## Caenorhabditis elegans eak-7 Enhancer of AKt-1 null

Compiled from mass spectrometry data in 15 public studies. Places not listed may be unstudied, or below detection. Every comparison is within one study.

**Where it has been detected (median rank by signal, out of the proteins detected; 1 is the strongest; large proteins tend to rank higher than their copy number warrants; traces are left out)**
gonad; #1300 of 2500 (1 study)
embryo; #1200 of 1900 (1 study)
young adult; #2100 of 4900 (1 study)
dauer larva; #2000 of 3100 (1 study)
whole animal; #2800 of 5500 (2 studies, 2700 to 3000)
whole organism; #2600 of 4500 (4 studies, 2200 to 2700)
whole body; #3000 of 5100 (4 studies, 970 to 3500)

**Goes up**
insoluble fraction of lysate from non-synchronized hsp-17 deletion Caenorhabditis elegans heated at 37 °C; added Sip1 vs no added chaperone: 8.1× (n=4)
whole adult Caenorhabditis elegans worms fed E. coli HT115; adult day 12 vs adult day 2, both control RNAi: 1.7× (n=5)

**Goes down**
embryo extracts of C. elegans expressing GFP-tagged SNA-2 and auxin-degron-tagged SNA-3; 5-Ph-IAA-AM (SNA-3 degron depletion) vs DMSO: 1.8× (n=2)
soluble fraction of lysate from non-synchronized hsp-17 deletion Caenorhabditis elegans heated at 37 °C; added Sip1 vs no added chaperone: 1.9× (n=4)